CHTOP Chromatin target of PRMT1 in Sus scrofa [A0A287AV43]

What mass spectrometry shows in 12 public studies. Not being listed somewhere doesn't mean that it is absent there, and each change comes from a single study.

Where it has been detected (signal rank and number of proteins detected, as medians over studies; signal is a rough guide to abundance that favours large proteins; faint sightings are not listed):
- stomach pylorus  no. 640 of 3000 (1 study)
- duodenum  no. 700 of 3500 (1 study)
- jejunum  no. 720 of 3500 (1 study)
- ileum  no. 780 of 3300 (1 study)
- cecum  no. 1000 of 3500 (1 study)
- IPEC-J2 cells (Sus scrofa with Salmonella enterica)  no. 1200 of 2100 (1 study)
- IPEC-J2 cells  no. 1200 of 2000 (1 study)
- left ventricle  no. 2000 of 5000 (1 study)
- right atrium  no. 2200 of 5200 (1 study)
- right ventricle  no. 2300 of 5000 (1 study)
- heart left ventricle  no. 2100 of 3500 (1 study)
- skeletal muscle  no. 2000 of 3000 (1 study)
- left atrium  no. 2700 of 5200 (1 study)
- granulosa cells  no. 2400 of 4300 (1 study)
- pancreatic ductal organoids  no. 3400 of 8300 (1 study)
- pancreas  no. 3600 of 6500 (2 studies, 2600 to 4500)
- longissimus dorsi muscle  no. 3300 of 5100 (1 study)
- lung  no. 4100 of 6100 (1 study)

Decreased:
- backfat of Ningxiang barrow pigs; 240 days vs 60 days of age: 1.4-fold (n=3)